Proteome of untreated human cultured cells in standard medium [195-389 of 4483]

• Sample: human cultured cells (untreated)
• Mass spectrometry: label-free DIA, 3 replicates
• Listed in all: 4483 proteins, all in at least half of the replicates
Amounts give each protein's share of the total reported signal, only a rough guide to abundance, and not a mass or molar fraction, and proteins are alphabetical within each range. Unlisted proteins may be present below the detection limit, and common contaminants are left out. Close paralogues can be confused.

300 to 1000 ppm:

| gene | protein name |
| --- | --- |
| ACADM | Medium-chain specific acyl-CoA dehydrogenase, mitochondrial |
| ACAT1 | Acetyl-CoA acetyltransferase, mitochondrial |
| AHSA1 | Activator of 90 kDa heat shock protein ATPase homolog 1 |
| AIFM1 | Apoptosis-inducing factor 1, mitochondrial |
| AK2 | Adenylate kinase 2, mitochondrial |
| AKR1B1 | Aldo-keto reductase family 1 member B1 |
| ALDH18A1 | Delta-1-pyrroline-5-carboxylate synthase |
| ANP32A | Acidic leucine-rich nuclear phosphoprotein 32 family member A |
| ANP32B | Acidic leucine-rich nuclear phosphoprotein 32 family member B |
| ANXA2 | Annexin A2 |
| ANXA6 | Annexin A6 |
| AP1M1 | AP-1 complex subunit mu-1 |
| APEX1 | DNA repair nuclease/redox regulator APEX1 |
| ARF1 | ADP-ribosylation factor 1 |
| ARF4 | ADP-ribosylation factor 4 |
| ATAD3B | ATPase family AAA domain-containing protein 3B |
| ATIC | Bifunctional purine biosynthesis protein ATIC |
| ATP5F1C | ATP synthase F(1) complex subunit gamma, mitochondrial |
| ATP5MG | ATP synthase F(0) complex subunit g, mitochondrial |
| BOLA2 | BolA-like protein 2 |
| CAD | Multifunctional protein CAD |
| CBR1 | Carbonyl reductase [NADPH] 1 |
| CBS | Cystathionine beta-synthase |
| CDC37 | Hsp90 co-chaperone Cdc37 |
| CDK1 | Cyclin-dependent kinase 1 |
| CHCHD2 | Coiled-coil-helix-coiled-coil-helix domain-containing protein 2 |
| CLIC1 | Chloride intracellular channel protein 1 |
| CLTC | Clathrin heavy chain 1 |
| COX4I1 | Cytochrome c oxidase subunit 4 isoform 1, mitochondrial |
| COX5A | Cytochrome c oxidase subunit 5A, mitochondrial |
| CPNE3 | Copine-3 |
| CPOX | Oxygen-dependent coproporphyrinogen-III oxidase, mitochondrial |
| CSE1L | Exportin-2 |
| DARS1 | Aspartate--tRNA ligase, cytoplasmic |
| DCTPP1 | dCTP pyrophosphatase 1 |
| DDOST | Dolichyl-diphosphooligosaccharide--protein glycosyltransferase 48 kDa subunit |
| DDX3X | RNA helicase |
| DLG1 | Discs large MAGUK scaffold protein 1 |
| DUT | Deoxyuridine 5'-triphosphate nucleotidohydrolase, mitochondrial |
| DYNC1H1 | Cytoplasmic dynein 1 heavy chain 1 |
| EIF3B | Eukaryotic translation initiation factor 3 subunit B |
| EIF3C | Eukaryotic translation initiation factor 3 subunit C |
| EIF3E | Eukaryotic translation initiation factor 3 subunit E |
| EIF3G | Eukaryotic translation initiation factor 3 subunit G |
| EIF4A3 | Eukaryotic initiation factor 4A-III |
| EIF4G1 | Eukaryotic translation initiation factor 4 gamma 1 |
| EPRS1 | Bifunctional glutamate/proline--tRNA ligase |
| ERP29 | Endoplasmic reticulum resident protein 29 |
| ERP44 | Endoplasmic reticulum resident protein 44 |
| ETFA | Electron transfer flavoprotein subunit alpha, mitochondrial |
| ETFB | Electron transfer flavoprotein subunit beta |
| FABP5 | Fatty acid-binding protein 5 |
| FEN1 | Flap endonuclease 1 |
| FUBP1 | Far upstream element-binding protein 1 |
| GANAB | Neutral alpha-glucosidase AB |
| GDI2 | Rab GDP dissociation inhibitor beta |
| GLRX3 | Glutaredoxin-3 |
| GLUD1 | Glutamate dehydrogenase 1, mitochondrial |
| GRPEL1 | GrpE protein homolog 1, mitochondrial |
| GSTP1 | Glutathione S-transferase P |
| H2AC4/H2AC11/H2AC7/… | Histone H2A type 1-B/E |
| H2BC11/H2BC17/H2BC3/… | Histone H2B type 1-J |
| HDLBP | Vigilin |
| HMGB3 | High mobility group protein B3 |
| HNRNPAB | Heterogeneous nuclear ribonucleoprotein A/B |
| HNRNPC | Heterogeneous nuclear ribonucleoproteins C1/C2 |
| HNRNPD | Heterogeneous nuclear ribonucleoprotein D0 |
| HNRNPH1 | Heterogeneous nuclear ribonucleoprotein H |
| HNRNPM | Heterogeneous nuclear ribonucleoprotein M |
| HNRNPR | Heterogeneous nuclear ribonucleoprotein R |
| HPRT1 | Hypoxanthine-guanine phosphoribosyltransferase |
| HSD17B4 | Peroxisomal multifunctional enzyme type 2 |
| HSPA4 | Heat shock 70 kDa protein 4 |
| IARS1 | Isoleucine--tRNA ligase, cytoplasmic |
| IGF2BP1 | Insulin-like growth factor 2 mRNA-binding protein 1 |
| ILF2 | Interleukin enhancer-binding factor 2 |
| ILF3 | Interleukin enhancer-binding factor 3 |
| IPO5 | Importin-5 |
| KHDRBS1 | KH domain-containing, RNA-binding, signal transduction-associated protein 1 |
| KIN | DNA/RNA-binding protein KIN17 |
| KPNA2 | Importin subunit alpha-1 |
| KPNB1 | Importin subunit beta-1 |
| LRPPRC | Leucine-rich PPR motif-containing protein, mitochondrial |
| LTA4H | Leukotriene A-4 hydrolase |
| MARS1 | Methionine--tRNA ligase, cytoplasmic |
| MCM2 | DNA replication licensing factor MCM2 |
| MCM7 | DNA replication licensing factor MCM7 |
| MED29 | Mediator of RNA polymerase II transcription subunit 29 |
| MRPL12 | Large ribosomal subunit protein bL12m |
| MT-CO2 | Cytochrome c oxidase subunit 2 |
| MXRA7 | Matrix-remodeling-associated protein 7 |
| MYL12B/MYL12A | Myosin regulatory light chain 12B |
| MYL6 | Myosin light polypeptide 6 |
| NAA15 | N-alpha-acetyltransferase 15, NatA auxiliary subunit |
| NACA | Nascent polypeptide-associated complex subunit alpha, muscle-specific form |
| NAP1L1 | Nucleosome assembly protein 1-like 1 |
| NAP1L4 | Nucleosome assembly protein 1-like 4 |
| NASP | Nuclear autoantigenic sperm protein |
| NONO | Non-POU domain-containing octamer-binding protein |
| NUDC | Nuclear migration protein nudC |
| OAT | Ornithine aminotransferase, mitochondrial |
| P4HB | Protein disulfide-isomerase |
| PARK7 | Parkinson disease protein 7 |
| PCYT1A | Choline-phosphate cytidylyltransferase A |
| PDCD5 | Programmed cell death protein 5 |
| PDHA1 | Pyruvate dehydrogenase E1 component subunit alpha, somatic form, mitochondrial |
| PDIA4 | Protein disulfide-isomerase A4 |
| PGD | 6-phosphogluconate dehydrogenase, decarboxylating |
| PGRMC2 | Membrane-associated progesterone receptor component 2 |
| PPIB | Peptidyl-prolyl cis-trans isomerase B |
| PPP2R1A | Serine/threonine-protein phosphatase 2A 65 kDa regulatory subunit A alpha isoform |
| PRDX5 | Peroxiredoxin-5, mitochondrial |
| PRKCSH | Glucosidase 2 subunit beta |
| PRKDC | DNA-dependent protein kinase catalytic subunit |
| PRMT1 | Protein arginine N-methyltransferase 1 |
| PRMT5 | Protein arginine N-methyltransferase 5 |
| PRPS1 | Ribose-phosphate pyrophosphokinase 1 |
| PSAP | Prosaposin |
| PSAT1 | Phosphoserine aminotransferase |
| PSMA4 | Proteasome subunit alpha type-4 |
| PSMA5 | Proteasome subunit alpha type-5 |
| PSMA7 | Proteasome subunit alpha type-7 |
| PSMB6 | Proteasome subunit beta type-6 |
| RAB11B | Ras-related protein Rab-11B |
| RAB5C | Ras-related protein Rab-5C |
| RAB7A | Ras-related protein Rab-7a |
| RAC1 | Ras-related C3 botulinum toxin substrate 1 |
| RBBP7 | Histone-binding protein RBBP7 |
| RCC1 | Regulator of chromosome condensation |
| RHOA | Transforming protein RhoA |
| RPL10 | Large ribosomal subunit protein uL16 |
| RPL10A | Large ribosomal subunit protein uL1 |
| RPL11 | Large ribosomal subunit protein uL5 |
| RPL12 | Large ribosomal subunit protein uL11 |
| RPL19 | Large ribosomal subunit protein eL19 |
| RPL3 | Large ribosomal subunit protein uL3 |
| RPL32 | Large ribosomal subunit protein eL32 |
| RPL38 | Large ribosomal subunit protein eL38 |
| RPL9 | Large ribosomal subunit protein uL6 |
| RPLP1 | Large ribosomal subunit protein P1 |
| RPN1 | Dolichyl-diphosphooligosaccharide--protein glycosyltransferase subunit 1 |
| RPS17 | Small ribosomal subunit protein eS17 |
| RPS26 | Small ribosomal subunit protein eS26 |
| RPS27A | Ubiquitin-ribosomal protein eS31 fusion protein |
| RPS27L | Ribosomal protein eS27-like |
| RTN4 | Reticulon-4 |
| RUVBL1 | RuvB-like 1 |
| SAR1B | Small COPII coat GTPase SAR1B |
| SFPQ | Splicing factor proline and glutamine rich |
| SFXN1 | Sideroflexin-1 |
| SHMT2 | Serine hydroxymethyltransferase, mitochondrial |
| SLC1A5 | Neutral amino acid transporter B(0) |
| SLC25A6 | ADP/ATP translocase 3 |
| SLC3A2 | Amino acid transporter heavy chain SLC3A2 |
| SNRPD2 | Small nuclear ribonucleoprotein Sm D2 |
| SRI | Sorcin |
| SRM | Spermidine synthase |
| SRRM2 | Serine/arginine repetitive matrix protein 2 |
| SRSF2 | Serine/arginine-rich splicing factor 2 |
| SRSF3 | Serine/arginine-rich splicing factor 3 |
| SRSF4 | Serine/arginine-rich splicing factor 4 |
| SSB | Lupus La protein |
| SSRP1 | FACT complex subunit SSRP1 |
| STOML2 | Stomatin-like protein 2, mitochondrial |
| SUB1 | Activated RNA polymerase II transcriptional coactivator p15 |
| SUMO2 | Small ubiquitin-related modifier 2 |
| TAGLN2 | Transgelin-2 |
| TBCA | Tubulin-specific chaperone A |
| TBL2 | Transducin beta-like protein 2 |
| TIMM13 | Mitochondrial import inner membrane translocase subunit Tim13 |
| TMEM109 | Voltage-gated monoatomic cation channel TMEM109 |
| TMEM33 | Transmembrane protein 33 |
| TMPO | Lamina-associated polypeptide 2, isoforms beta/gamma |
| TMX1 | Thioredoxin-related transmembrane protein 1 |
| TPI1 | Triosephosphate isomerase |
| TPM4 | Tropomyosin alpha-4 chain |
| TPR | Nucleoprotein TPR |
| TRAP1 | Heat shock protein 75 kDa, mitochondrial |
| TUBA3C/TUBA3D | Tubulin alpha-3C chain |
| TUBB4A | Tubulin beta-4A chain |
| UBE2D3 | Ubiquitin-conjugating enzyme E2 D3 |
| UBE2M | NEDD8-conjugating enzyme Ubc12 |
| UBR4 | E3 ubiquitin-protein ligase UBR4 |
| UCHL1 | Ubiquitin carboxyl-terminal hydrolase isozyme L1 |
| UQCRC1 | Cytochrome b-c1 complex subunit 1, mitochondrial |
| UQCRFS1 | Cytochrome b-c1 complex subunit Rieske, mitochondrial |
| VDAC1 | Non-selective voltage-gated ion channel VDAC1 |
| VDAC2 | Non-selective voltage-gated ion channel VDAC2 |
| WDR77 | Methylosome protein WDR77 |
| XRCC5 | X-ray repair cross-complementing protein 5 |
| XRCC6 | X-ray repair cross-complementing protein 6 |
| YARS1 | Tyrosine--tRNA ligase, cytoplasmic |
| YBX1 | Y-box-binding protein 1 |
| YWHAG | 14-3-3 protein gamma |
| YWHAQ | 14-3-3 protein theta |